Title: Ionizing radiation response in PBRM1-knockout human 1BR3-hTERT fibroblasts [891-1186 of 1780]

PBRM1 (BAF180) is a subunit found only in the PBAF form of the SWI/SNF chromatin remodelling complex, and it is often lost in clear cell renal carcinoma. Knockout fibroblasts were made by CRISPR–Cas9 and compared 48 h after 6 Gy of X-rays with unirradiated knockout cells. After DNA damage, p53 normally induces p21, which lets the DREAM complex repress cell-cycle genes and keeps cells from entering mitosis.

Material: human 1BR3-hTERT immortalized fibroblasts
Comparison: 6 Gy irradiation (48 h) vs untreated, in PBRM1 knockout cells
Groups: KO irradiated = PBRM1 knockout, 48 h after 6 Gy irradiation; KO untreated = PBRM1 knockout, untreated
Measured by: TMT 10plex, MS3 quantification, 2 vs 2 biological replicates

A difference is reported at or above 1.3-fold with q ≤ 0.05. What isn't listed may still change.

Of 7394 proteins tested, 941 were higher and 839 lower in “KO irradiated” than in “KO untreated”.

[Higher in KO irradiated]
Monocarboxylate transporter 2 (SLC16A7) [O60669]: 1.5×, 2/2 agree; Reticulocalbin-3 (RCN3) [Q96D15]: 1.5×, 2/2 agree; Plasmanylethanolamine desaturase 1 (PEDS1) [A5PLL7]: 1.5×, 2/2 agree; NADH dehydrogenase [ubiquinone] 1 alpha subcomplex subunit 13 (NDUFA13) [Q9P0J0]: 1.5×, 2/2 agree; Membrane-bound acylglycerophosphatidylinositol O-acyltransferase MBOAT7 (MBOAT7) [Q96N66]: 1.5×, 2/2 agree; Early endosome antigen 1 (EEA1) [Q15075]: 1.5×, 2/2 agree; Protein phosphatase Slingshot homolog 3 (SSH3) [Q8TE77]: 1.5×, 2/2 agree; Syntenin-1 (SDCBP) [O00560]: 1.5×, 2/2 agree; Carboxypeptidase Q (CPQ) [Q9Y646]: 1.5×, 2/2 agree; Integrin alpha-1 (ITGA1) [P56199]: 1.5×, 2/2 agree; Thiosulfate sulfurtransferase (TST) [Q16762]: 1.5×, 2/2 agree; Protein canopy homolog 3 (CNPY3) [Q9BT09]: 1.5×, 2/2 agree; Inactive rhomboid protein 1 (RHBDF1) [Q96CC6]: 1.5×, 2/2 agree; Prolyl 3-hydroxylase 1 (P3H1) [Q32P28]: 1.5×, 2/2 agree; Cytochrome c oxidase subunit 7C, mitochondrial (COX7C) [P15954]: 1.5×, 2/2 agree; Transducin beta-like protein 2 (TBL2) [Q9Y4P3]: 1.5×, 2/2 agree; Galectin-1 (LGALS1) [P09382]: 1.5×, 2/2 agree; Maleylacetoacetate isomerase (GSTZ1) [O43708]: 1.5×, 2/2 agree; Zinc transporter ZIP11 (SLC39A11) [Q8N1S5]: 1.5×, 2/2 agree.
Flotillin-2 (FLOT2) [Q14254]: 1.5×, 2/2 agree; Vam6/Vps39-like protein (VPS39) [Q96JC1]: 1.5×, 2/2 agree; Caveolae-associated protein 3 (CAVIN3) [Q969G5]: 1.5×, 2/2 agree; PRA1 family protein 3 (ARL6IP5) [O75915]: 1.5×, 2/2 agree; Polypeptide N-acetylgalactosaminyltransferase 2 (GALNT2) [Q10471]: 1.5×, 2/2 agree; Peroxisomal membrane protein 11B (PEX11B) [O96011]: 1.5×, 2/2 agree; Glutathione peroxidase 7 (GPX7) [Q96SL4]: 1.5×, 2/2 agree; Myoferlin (MYOF) [Q9NZM1]: 1.5×, 2/2 agree; Protocadherin gamma-C3 (PCDHGC3) [Q9UN70]: 1.5×, 2/2 agree; Fatty acid desaturase 3 (FADS3) [Q9Y5Q0]: 1.5×, 2/2 agree; Intermembrane lipid transfer protein VPS13D (VPS13D) [Q5THJ4]: 1.5×, 2/2 agree; Pyruvate dehydrogenase phosphatase regulatory subunit, mitochondrial (PDPR) [Q8NCN5]: 1.5×, 2/2 agree; Endoplasmic reticulum-Golgi intermediate compartment protein 1 (ERGIC1) [Q969X5]: 1.5×, 2/2 agree; Guanine nucleotide-binding protein G(i) subunit alpha-2 (GNAI2) [P04899]: 1.5×, 2/2 agree; Alpha-N-acetylgalactosaminidase (NAGA) [P17050]: 1.5×, 2/2 agree; Tensin-1 (TNS1) [Q9HBL0]: 1.5×, 2/2 agree; Phenazine biosynthesis-like domain-containing protein (PBLD) [P30039]: 1.5×, 2/2 agree; Gap junction alpha-1 protein (GJA1) [P17302]: 1.5×, 2/2 agree; Serine beta-lactamase-like protein LACTB, mitochondrial (LACTB) [P83111]: 1.5×, 2/2 agree.
Arylsulfatase B (ARSB) [P15848]: 1.5×, 2/2 agree; Anthrax toxin receptor 1 (ANTXR1) [Q9H6X2]: 1.5×, 2/2 agree; Endoglin (ENG) [P17813]: 1.5×, 2/2 agree; Ras-related protein Rab-4B (RAB4B) [P61018]: 1.5×, 2/2 agree; Alpha-1,3/1,6-mannosyltransferase ALG2 (ALG2) [Q9H553]: 1.5×, 2/2 agree; NADH dehydrogenase [ubiquinone] 1 alpha subcomplex subunit 10, mitochondrial (NDUFA10) [O95299]: 1.5×, 2/2 agree; GPI-anchor transamidase component PIGS (PIGS) [Q96S52]: 1.5×, 2/2 agree; Tumor necrosis factor receptor superfamily member 6 (FAS) [P25445]: 1.5×, 2/2 agree; Beta-2-microglobulin (B2M) [P61769]: 1.5×, 2/2 agree; 3-keto-steroid reductase/17-beta-hydroxysteroid dehydrogenase 7 (HSD17B7) [P56937]: 1.5×, 2/2 agree; NADH-cytochrome b5 reductase 1 (CYB5R1) [Q9UHQ9]: 1.5×, 2/2 agree; Bcl2-associated agonist of cell death (BAD) [Q92934]: 1.5×, 2/2 agree; Olfactomedin-like protein 3 (OLFML3) [Q9NRN5]: 1.5×, 2/2 agree; Glucose-6-phosphatase 3 (G6PC3) [Q9BUM1]: 1.5×, 2/2 agree; NAD kinase 2, mitochondrial (NADK2) [Q4G0N4]: 1.5×, 2/2 agree; Protein MTSS 2 (MTSS2) [Q765P7]: 1.5×, 2/2 agree; Rhomboid domain-containing protein 2 (RHBDD2) [Q6NTF9]: 1.5×, 2/2 agree; Peroxiredoxin-4 (PRDX4) [Q13162]: 1.5×, 2/2 agree; Integrin alpha-4 (ITGA4) [P13612]: 1.5×, 2/2 agree.
Transmembrane protein 192 (TMEM192) [Q8IY95]: 1.5×, 2/2 agree; Lanosterol synthase (LSS) [P48449]: 1.5×, 2/2 agree; Integrin alpha-V (ITGAV) [P06756]: 1.5×, 2/2 agree; Endoplasmic reticulum lectin 1 (ERLEC1) [Q96DZ1]: 1.5×, 2/2 agree; cGMP-dependent protein kinase 1 (PRKG1) [Q13976]: 1.5×, 2/2 agree; Protein FAM234A (FAM234A) [Q9H0X4]: 1.5×, 2/2 agree; Cytoplasmic FMR1-interacting protein 2 (CYFIP2) [Q96F07]: 1.5×, 2/2 agree; Protein YIPF6 (YIPF6) [Q96EC8]: 1.5×, 2/2 agree; Myc box-dependent-interacting protein 1 (BIN1) [O00499]: 1.5×, 2/2 agree; Syntaxin-binding protein 3 (STXBP3) [O00186]: 1.5×, 2/2 agree; N-acetylglucosamine-1-phosphotransferase subunit gamma (GNPTG) [Q9UJJ9]: 1.5×, 2/2 agree; Protein YIF1A (YIF1A) [O95070]: 1.5×, 2/2 agree; Dehydrogenase/reductase SDR family member 4 (DHRS4) [Q9BTZ2]: 1.5×, 2/2 agree; Endoplasmic reticulum transmembrane helix translocase (ATP13A1) [Q9HD20]: 1.5×, 2/2 agree; Protein FAM3C (FAM3C) [Q92520]: 1.5×, 2/2 agree; Synaptic vesicle membrane protein VAT-1 homolog (VAT1) [Q99536]: 1.5×, 2/2 agree; Thioredoxin reductase 2, mitochondrial (TXNRD2) [Q9NNW7]: 1.5×, 2/2 agree; Transmembrane protein 65 (TMEM65) [Q6PI78]: 1.5×, 2/2 agree; Exocyst complex component 6B (EXOC6B) [Q9Y2D4]: 1.5×, 2/2 agree.
Ribosome-binding protein 1 (RRBP1) [Q9P2E9]: 1.5×, 2/2 agree; Calreticulin (CALR) [P27797]: 1.5×, 2/2 agree; Armadillo repeat-containing X-linked protein 3 (ARMCX3) [Q9UH62]: 1.5×, 2/2 agree; Misshapen-like kinase 1 (MINK1) [Q8N4C8]: 1.5×, 2/2 agree; Integrin beta-5 (ITGB5) [P18084]: 1.5×, 2/2 agree; V-type proton ATPase subunit H (ATP6V1H) [Q9UI12]: 1.5×, 2/2 agree; Serine incorporator 5 (SERINC5) [Q86VE9]: 1.5×, 2/2 agree; E3 ubiquitin-protein ligase RNF13 (RNF13) [O43567]: 1.5×, 2/2 agree; Ras-related protein Rap-2b (RAP2B) [P61225]: 1.5×, 2/2 agree; NADH dehydrogenase [ubiquinone] 1 subunit C2 (NDUFC2) [O95298]: 1.5×, 2/2 agree; Peroxisomal trans-2-enoyl-CoA reductase (PECR) [Q9BY49]: 1.5×, 2/2 agree; HLA class I histocompatibility antigen, A alpha chain (HLA-A) [P04439]: 1.5×, 2/2 agree; Disabled homolog 2 (DAB2) [P98082]: 1.5×, 2/2 agree; Transmembrane emp24 domain-containing protein 1 (TMED1) [Q13445]: 1.5×, 2/2 agree; 3-hydroxyisobutyryl-CoA hydrolase, mitochondrial (HIBCH) [Q6NVY1]: 1.5×, 2/2 agree; Endoplasmic reticulum mannosyl-oligosaccharide 1,2-alpha-mannosidase (MAN1B1) [Q9UKM7]: 1.5×, 2/2 agree; Immediate early response 3-interacting protein 1 (IER3IP1) [Q9Y5U9]: 1.5×, 2/2 agree; FH1/FH2 domain-containing protein 1 (FHOD1) [Q9Y613]: 1.5×, 2/2 agree; Extended synaptotagmin-2 (ESYT2) [A0FGR8]: 1.5×, 2/2 agree.
Apolipoprotein L3 (APOL3) [O95236]: 1.5×, 2/2 agree; NADH dehydrogenase [ubiquinone] 1 beta subcomplex subunit 10 (NDUFB10) [O96000]: 1.5×, 2/2 agree; Zinc finger FYVE domain-containing protein 26 (ZFYVE26) [Q68DK2]: 1.5×, 2/2 agree; Leukocyte surface antigen CD47 (CD47) [Q08722]: 1.5×, 2/2 agree; Dedicator of cytokinesis protein 11 (DOCK11) [Q5JSL3]: 1.5×, 2/2 agree; Glutathione peroxidase 1 (GPX1) [P07203]: 1.5×, 2/2 agree; Fatty acid CoA ligase Acsl3 (ACSL3) [O95573]: 1.5×, 2/2 agree; Protein bicaudal C homolog 1 (BICC1) [Q9H694]: 1.5×, 2/2 agree; NADH-cytochrome b5 reductase 3 (CYB5R3) [P00387]: 1.5×, 2/2 agree; Multidrug resistance-associated protein 1 (ABCC1) [P33527]: 1.5×, 2/2 agree; Brain acid soluble protein 1 (BASP1) [P80723]: 1.5×, 2/2 agree; Major facilitator superfamily domain-containing protein 10 (MFSD10) [Q14728]: 1.5×, 2/2 agree; Enoyl-CoA hydratase, mitochondrial (ECHS1) [P30084]: 1.5×, 2/2 agree; Vitamin K epoxide reductase complex subunit 1 (VKORC1) [Q9BQB6]: 1.5×, 2/2 agree; Interferon regulatory factor 9 (IRF9) [Q00978]: 1.5×, 2/2 agree; NADH dehydrogenase [ubiquinone] 1 alpha subcomplex subunit 12 (NDUFA12) [Q9UI09]: 1.5×, 2/2 agree; Protein O-glucosyltransferase 2 (POGLUT2) [Q6UW63]: 1.5×, 2/2 agree; CD59 glycoprotein (CD59) [P13987]: 1.5×, 2/2 agree; BET1 homolog (BET1) [O15155]: 1.5×, 2/2 agree.
Extracellular matrix protein 1 (ECM1) [Q16610]: 1.5×, 2/2 agree; Trifunctional enzyme subunit alpha, mitochondrial (HADHA) [P40939]: 1.5×, 2/2 agree; Isoleucine--tRNA ligase, mitochondrial (IARS2) [Q9NSE4]: 1.5×, 2/2 agree; GATOR2 complex protein WDR59 (WDR59) [Q6PJI9]: 1.5×, 2/2 agree; ATP-binding cassette sub-family B member 6 (ABCB6) [Q9NP58]: 1.5×, 2/2 agree; Protein kinase C alpha type (PRKCA) [P17252]: 1.5×, 2/2 agree; Lipoamide acyltransferase component of branched-chain alpha-keto acid dehydrogenase complex, mitochondrial (DBT) [P11182]: 1.5×, 2/2 agree; NADH dehydrogenase [ubiquinone] 1 beta subcomplex subunit 4 (NDUFB4) [O95168]: 1.5×, 2/2 agree; Plasma membrane calcium-transporting ATPase 4 (ATP2B4) [P23634]: 1.5×, 2/2 agree; Protein EFR3 homolog A (EFR3A) [Q14156]: 1.5×, 2/2 agree; Protein NipSnap homolog 3A (NIPSNAP3A) [Q9UFN0]: 1.5×, 2/2 agree; Ferrochelatase, mitochondrial (FECH) [P22830]: 1.5×, 2/2 agree; TBC1 domain family member 25 (TBC1D25) [Q3MII6]: 1.5×, 2/2 agree; ATP synthase mitochondrial F1 complex assembly factor 2 (ATPAF2) [Q8N5M1]: 1.5×, 2/2 agree; NLR family member X1 (NLRX1) [Q86UT6]: 1.5×, 2/2 agree; Phosphoprotein associated with glycosphingolipid-enriched microdomains 1 (PAG1) [Q9NWQ8]: 1.5×, 2/2 agree; 2,4-dienoyl-CoA reductase [(3E)-enoyl-CoA-producing], mitochondrial (DECR1) [Q16698]: 1.5×, 2/2 agree; V-type proton ATPase subunit E 1 (ATP6V1E1) [P36543]: 1.5×, 2/2 agree; Palmitoyl-protein thioesterase 1 (PPT1) [P50897]: 1.5×, 2/2 agree.
Protein FAM180A (FAM180A) [Q6UWF9]: 1.5×, 2/2 agree; Disheveled-associated activator of morphogenesis 2 (DAAM2) [Q86T65]: 1.4×, 2/2 agree; Nucleobindin-1 (NUCB1) [Q02818]: 1.4×, 2/2 agree; Polypeptide N-acetylgalactosaminyltransferase 1 (GALNT1) [Q10472]: 1.4×, 2/2 agree; Carboxypeptidase D (CPD) [O75976]: 1.4×, 2/2 agree; Bcl-2-like protein 1 (BCL2L1) [Q07817]: 1.4×, 2/2 agree; H(+)/Cl(-) exchange transporter 7 (CLCN7) [P51798]: 1.4×, 2/2 agree; Leptin receptor gene-related protein (LEPROT) [O15243]: 1.4×, 2/2 agree; Cysteine desulfurase (NFS1) [Q9Y697]: 1.4×, 2/2 agree; Proteasome subunit beta type-10 (PSMB10) [P40306]: 1.4×, 2/2 agree; NADH dehydrogenase [ubiquinone] 1 beta subcomplex subunit 7 (NDUFB7) [P17568]: 1.4×, 2/2 agree; NADH dehydrogenase [ubiquinone] iron-sulfur protein 7, mitochondrial (NDUFS7) [O75251]: 1.4×, 2/2 agree; 1-acyl-sn-glycerol-3-phosphate acyltransferase gamma (AGPAT3) [Q9NRZ7]: 1.4×, 2/2 agree; 2-iminobutanoate/2-iminopropanoate deaminase (RIDA) [P52758]: 1.4×, 2/2 agree; NADH dehydrogenase [ubiquinone] 1 alpha subcomplex subunit 3 (NDUFA3) [O95167]: 1.4×, 2/2 agree.

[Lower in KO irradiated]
Forkhead box protein J3 (FOXJ3) [Q9UPW0]: 1.6×, 2/2 agree; HAUS augmin-like complex subunit 4 (HAUS4) [Q9H6D7]: 1.6×, 2/2 agree; DCN1-like protein 5 (DCUN1D5) [Q9BTE7]: 1.6×, 2/2 agree; Mediator of DNA damage checkpoint protein 1 (MDC1) [Q14676]: 1.6×, 2/2 agree; Xaa-Arg dipeptidase (PM20D2) [Q8IYS1]: 1.6×, 2/2 agree; Chromobox protein homolog 3 (CBX3) [Q13185]: 1.6×, 2/2 agree; SRSF protein kinase 1 (SRPK1) [Q96SB4]: 1.6×, 2/2 agree; Protein LTO1 homolog (LTO1) [Q8WV07]: 1.6×, 2/2 agree; Poly [ADP-ribose] polymerase 1 (PARP1) [P09874]: 1.6×, 2/2 agree; SUMO-activating enzyme subunit 1 (SAE1) [Q9UBE0]: 1.6×, 2/2 agree; Transcriptional repressor p66-alpha (GATAD2A) [Q86YP4]: 1.6×, 2/2 agree; E3 ubiquitin-protein ligase RNF169 (RNF169) [Q8NCN4]: 1.6×, 2/2 agree; Endothelial differentiation-related factor 1 (EDF1) [O60869]: 1.6×, 2/2 agree; DNA excision repair protein ERCC-1 (ERCC1) [P07992]: 1.6×, 2/2 agree; SUMO-activating enzyme subunit 2 (UBA2) [Q9UBT2]: 1.6×, 2/2 agree; DET1- and DDB1-associated protein 1 (DDA1) [Q9BW61]: 1.6×, 2/2 agree; Pleckstrin homology domain-containing family J member 1 (PLEKHJ1) [Q9NW61]: 1.6×, 2/2 agree; E3 ubiquitin-protein ligase MARCHF7 (MARCHF7) [Q9H992]: 1.6×, 2/2 agree; Katanin p60 ATPase-containing subunit A-like 1 (KATNAL1) [Q9BW62]: 1.6×, 2/2 agree; Integrin-linked kinase-associated serine/threonine phosphatase 2C (ILKAP) [Q9H0C8]: 1.6×, 2/2 agree; Histone H1.4 (H1-4) [P10412]: 1.6×, 2/2 agree; E3 ubiquitin-protein ligase BRE1A (RNF20) [Q5VTR2]: 1.6×, 2/2 agree; Zinc finger CCHC domain-containing protein 17 (ZCCHC17) [Q9NP64]: 1.6×, 2/2 agree; Splicing factor YJU2 (YJU2) [Q9BW85]: 1.6×, 2/2 agree; Zinc finger CCCH-type with G patch domain-containing protein (ZGPAT) [Q8N5A5]: 1.6×, 2/2 agree; DNA-directed RNA polymerase, mitochondrial (POLRMT) [O00411]: 1.5×, 2/2 agree; Mitotic spindle assembly checkpoint protein MAD1 (MAD1L1) [Q9Y6D9]: 1.5×, 2/2 agree; Kanadaptin (SLC4A1AP) [Q9BWU0]: 1.5×, 2/2 agree.
Chemerin-like receptor 2 (CMKLR2) [P46091]: 1.5×, 2/2 agree; Origin recognition complex subunit 2 (ORC2) [Q13416]: 1.5×, 2/2 agree; Ribonuclease 3 (DROSHA) [Q9NRR4]: 1.5×, 2/2 agree; RNA-binding motif protein, X-linked 2 (RBMX2) [Q9Y388]: 1.5×, 2/2 agree; Splicing factor ESS-2 homolog (ESS2) [Q96DF8]: 1.5×, 2/2 agree; Splicing regulator SDE2 (SDE2) [Q6IQ49]: 1.5×, 2/2 agree; Protein WWC2 (WWC2) [Q6AWC2]: 1.5×, 2/2 agree; Transforming growth factor beta-1-induced transcript 1 protein (TGFB1I1) [O43294]: 1.5×, 2/2 agree; E3 ubiquitin-protein ligase RNF25 (RNF25) [Q96BH1]: 1.5×, 2/2 agree; Proliferating cell nuclear antigen (PCNA) [P12004]: 1.5×, 2/2 agree; Ubiquitin carboxyl-terminal hydrolase 48 (USP48) [Q86UV5]: 1.5×, 2/2 agree; N-lysine methyltransferase SMYD2 (SMYD2) [Q9NRG4]: 1.5×, 2/2 agree; PITH domain-containing protein 1 (PITHD1) [Q9GZP4]: 1.5×, 2/2 agree; Heterogeneous nuclear ribonucleoprotein A/B (HNRNPAB) [Q99729]: 1.5×, 2/2 agree; MAD2L1-binding protein (MAD2L1BP) [Q15013]: 1.5×, 2/2 agree; Centrosomal protein of 131 kDa (CEP131) [Q9UPN4]: 1.5×, 2/2 agree; Ubiquitin carboxyl-terminal hydrolase 11 (USP11) [P51784]: 1.5×, 2/2 agree; Proteasome assembly chaperone 2 (PSMG2) [Q969U7]: 1.5×, 2/2 agree; RNA polymerase-associated protein RTF1 homolog (RTF1) [Q92541]: 1.5×, 2/2 agree; Hepatocyte growth factor receptor (MET) [P08581]: 1.5×, 2/2 agree; Notchless protein homolog 1 (NLE1) [Q9NVX2]: 1.5×, 2/2 agree; Caprin-1 (CAPRIN1) [Q14444]: 1.5×, 2/2 agree; Pre-mRNA-splicing factor 18 (PRPF18) [Q99633]: 1.5×, 2/2 agree; Structural maintenance of chromosomes protein 1A (SMC1A) [Q14683]: 1.5×, 2/2 agree; Alpha-ketoglutarate-dependent dioxygenase FTO (FTO) [Q9C0B1]: 1.5×, 2/2 agree; Male-specific lethal 1 homolog (MSL1) [Q68DK7]: 1.5×, 2/2 agree; Leydig cell tumor 10 kDa protein homolog (C19orf53) [Q9UNZ5]: 1.5×, 2/2 agree; Pro-neuregulin-1, membrane-bound isoform (NRG1) [Q02297]: 1.5×, 2/2 agree.
Condensin complex subunit 3 (NCAPG) [Q9BPX3]: 1.5×, 2/2 agree; E3 SUMO-protein ligase NSE2 (NSMCE2) [Q96MF7]: 1.5×, 2/2 agree; tRNA (guanine(26)-N(2))-dimethyltransferase (TRMT1) [Q9NXH9]: 1.5×, 2/2 agree; ATPase PAAT (PAAT) [Q9H8K7]: 1.5×, 2/2 agree; Nucleolar protein 12 (NOL12) [Q9UGY1]: 1.5×, 2/2 agree; Serum response factor-binding protein 1 (SRFBP1) [Q8NEF9]: 1.5×, 2/2 agree; Clustered mitochondria protein homolog (CLUH) [O75153]: 1.5×, 2/2 agree; Dr1-associated corepressor (DRAP1) [Q14919]: 1.5×, 2/2 agree; RNA polymerase II subunit A C-terminal domain phosphatase SSU72 (SSU72) [Q9NP77]: 1.5×, 2/2 agree; Probable ATP-dependent RNA helicase DDX47 (DDX47) [Q9H0S4]: 1.5×, 2/2 agree; Nuclear pore complex protein Nup50 (NUP50) [Q9UKX7]: 1.5×, 2/2 agree; Microprocessor complex subunit DGCR8 (DGCR8) [Q8WYQ5]: 1.5×, 2/2 agree; Proteasome activator complex subunit 3 (PSME3) [P61289]: 1.5×, 2/2 agree; NEDD4 family-interacting protein 1 (NDFIP1) [Q9BT67]: 1.5×, 2/2 agree; Queuine tRNA-ribosyltransferase accessory subunit 2 (QTRT2) [Q9H974]: 1.5×, 2/2 agree; DNA-directed RNA polymerase III subunit RPC3 (POLR3C) [Q9BUI4]: 1.5×, 2/2 agree; Small ribosomal subunit protein eS27 (RPS27) [P42677]: 1.5×, 2/2 agree; mRNA turnover protein 4 homolog (MRTO4) [Q9UKD2]: 1.5×, 2/2 agree; Exportin-5 (XPO5) [Q9HAV4]: 1.5×, 2/2 agree; Exosome complex component RRP45 (EXOSC9) [Q06265]: 1.5×, 2/2 agree; Serine/threonine-protein phosphatase 6 regulatory ankyrin repeat subunit C (ANKRD52) [Q8NB46]: 1.5×, 2/2 agree; Four and a half LIM domains protein 1 (FHL1) [Q13642]: 1.5×, 2/2 agree; Transcription termination factor 3, mitochondrial (MTERF3) [Q96E29]: 1.5×, 2/2 agree; FACT complex subunit SPT16 (SUPT16H) [Q9Y5B9]: 1.5×, 2/2 agree; Transcription termination factor 2 (TTF2) [Q9UNY4]: 1.5×, 2/2 agree; ADP-ribosylation factor-like protein 6-interacting protein 4 (ARL6IP4) [Q66PJ3]: 1.5×, 2/2 agree; Recombining binding protein suppressor of hairless (RBPJ) [Q06330]: 1.5×, 2/2 agree; N(6)-adenosine-methyltransferase catalytic subunit METTL3 (METTL3) [Q86U44]: 1.5×, 2/2 agree.
Serine/threonine-protein kinase tousled-like 1 (TLK1) [Q9UKI8]: 1.5×, 2/2 agree; Na(+)/H(+) exchange regulatory cofactor NHE-RF2 (NHERF2) [Q15599]: 1.5×, 2/2 agree; Ubiquitin-conjugating enzyme E2 J1 (UBE2J1) [Q9Y385]: 1.5×, 2/2 agree; Alpha-endosulfine (ENSA) [O43768]: 1.5×, 2/2 agree; Sister chromatid cohesion protein PDS5 homolog A (PDS5A) [Q29RF7]: 1.5×, 2/2 agree; N-alpha-acetyltransferase 50 (NAA50) [Q9GZZ1]: 1.5×, 2/2 agree; Nuclear transcription factor Y subunit beta (NFYB) [P25208]: 1.5×, 2/2 agree; Ras GTPase-activating-like protein IQGAP3 (IQGAP3) [Q86VI3]: 1.5×, 2/2 agree; Ribosome biogenesis protein NOP53 (NOP53) [Q9NZM5]: 1.5×, 2/2 agree; Chromodomain-helicase-DNA-binding protein 1-like (CHD1L) [Q86WJ1]: 1.5×, 2/2 agree; WD repeat-containing protein 74 (WDR74) [Q6RFH5]: 1.5×, 2/2 agree; Transcription factor Sp1 (SP1) [P08047]: 1.5×, 2/2 agree; Mitotic checkpoint protein BUB3 (BUB3) [O43684]: 1.5×, 2/2 agree; Chromodomain-helicase-DNA-binding protein 1 (CHD1) [O14646]: 1.5×, 2/2 agree; YEATS domain-containing protein 4 (YEATS4) [O95619]: 1.5×, 2/2 agree; E3 ubiquitin-protein ligase RNF181 (RNF181) [Q9P0P0]: 1.5×, 2/2 agree; Thioredoxin domain-containing protein 9 (TXNDC9) [O14530]: 1.5×, 2/2 agree; Centrosomal protein of 41 kDa (CEP41) [Q9BYV8]: 1.5×, 2/2 agree; Cell division cycle protein 27 homolog (CDC27) [P30260]: 1.5×, 2/2 agree; DNA/RNA-binding protein KIN17 (KIN) [O60870]: 1.5×, 2/2 agree; Ubiquitin-conjugating enzyme E2 B (UBE2B) [P63146]: 1.5×, 2/2 agree; DNA excision repair protein ERCC-6 (ERCC6) [Q03468]: 1.5×, 2/2 agree; Geranylgeranyl transferase type-2 subunit beta (RABGGTB) [P53611]: 1.5×, 2/2 agree; Exosome complex component RRP43 (EXOSC8) [Q96B26]: 1.5×, 2/2 agree; Transmembrane and ubiquitin-like domain-containing protein 2 (TMUB2) [Q71RG4]: 1.5×, 2/2 agree; Anion exchange protein 2 (SLC4A2) [P04920]: 1.5×, 2/2 agree; Chromobox protein homolog 1 (CBX1) [P83916]: 1.5×, 2/2 agree; Protein prenyltransferase alpha subunit repeat-containing protein 1 (PTAR1) [Q7Z6K3]: 1.5×, 2/2 agree.
Eukaryotic translation initiation factor 1 (EIF1) [P41567]: 1.5×, 2/2 agree; Deoxyhypusine hydroxylase (DOHH) [Q9BU89]: 1.5×, 2/2 agree; UPF0461 protein C5orf24 (C5orf24) [Q7Z6I8]: 1.5×, 2/2 agree; Protein Churchill (CHURC1) [Q8WUH1]: 1.5×, 2/2 agree; Spindlin-1 (SPIN1) [Q9Y657]: 1.5×, 2/2 agree; Kinesin-like protein KIF14 (KIF14) [Q15058]: 1.5×, 2/2 agree; SWI/SNF-related matrix-associated actin-dependent regulator of chromatin subfamily A member 5 (SMARCA5) [O60264]: 1.5×, 2/2 agree; Protein ecdysoneless homolog (ECD) [O95905]: 1.5×, 2/2 agree; FACT complex subunit SSRP1 (SSRP1) [Q08945]: 1.5×, 2/2 agree; Calmodulin-3 (CALM3) [P0DP25]: 1.5×, 2/2 agree; Tubulin gamma-1 chain (TUBG1) [P23258]: 1.5×, 2/2 agree; Serine/threonine-protein kinase WNK4 (WNK4) [Q96J92]: 1.5×, 2/2 agree; Lysine-rich nucleolar protein 1 (KNOP1) [Q1ED39]: 1.5×, 2/2 agree; Probable ATP-dependent RNA helicase DDX5 (DDX5) [P17844]: 1.5×, 2/2 agree; Neuron navigator 3 (NAV3) [Q8IVL0]: 1.5×, 2/2 agree; Purine nucleoside phosphorylase (PNP) [P00491]: 1.5×, 2/2 agree; Methionine synthase reductase (MTRR) [Q9UBK8]: 1.5×, 2/2 agree; Calmodulin-regulated spectrin-associated protein 1 (CAMSAP1) [Q5T5Y3]: 1.5×, 2/2 agree; tRNA (adenine(58)-N(1))-methyltransferase non-catalytic subunit TRM6 (TRMT6) [Q9UJA5]: 1.5×, 2/2 agree; Ran GTPase-activating protein 1 (RANGAP1) [P46060]: 1.5×, 2/2 agree; DNA-directed RNA polymerase I subunit RPA49 (POLR1E) [Q9GZS1]: 1.5×, 2/2 agree; FAS-associated death domain protein (FADD) [Q13158]: 1.5×, 2/2 agree; ATP-binding cassette sub-family F member 2 (ABCF2) [Q9UG63]: 1.5×, 2/2 agree; Nuclear migration protein nudC (NUDC) [Q9Y266]: 1.5×, 2/2 agree; Transcriptional repressor CTCF (CTCF) [P49711]: 1.5×, 2/2 agree; Tripartite motif-containing protein 44 (TRIM44) [Q96DX7]: 1.5×, 2/2 agree; Histone deacetylase 2 (HDAC2) [Q92769]: 1.5×, 2/2 agree; DNA mismatch repair protein Msh3 (MSH3) [P20585]: 1.5×, 2/2 agree.
Zinc finger CCHC domain-containing protein 8 (ZCCHC8) [Q6NZY4]: 1.5×, 2/2 agree; Centrosomal protein of 112 kDa (CEP112) [Q8N8E3]: 1.5×, 2/2 agree; Protein FAM118B (FAM118B) [Q9BPY3]: 1.5×, 2/2 agree; Dynein axonemal light chain 1 (DNAL1) [Q4LDG9]: 1.5×, 2/2 agree; Histone-binding protein RBBP4 (RBBP4) [Q09028]: 1.5×, 2/2 agree; Pseudouridylate synthase 7 homolog (PUS7) [Q96PZ0]: 1.5×, 2/2 agree; Metastasis-associated protein MTA2 (MTA2) [O94776]: 1.5×, 2/2 agree; Ubiquitin carboxyl-terminal hydrolase 13 (USP13) [Q92995]: 1.5×, 2/2 agree.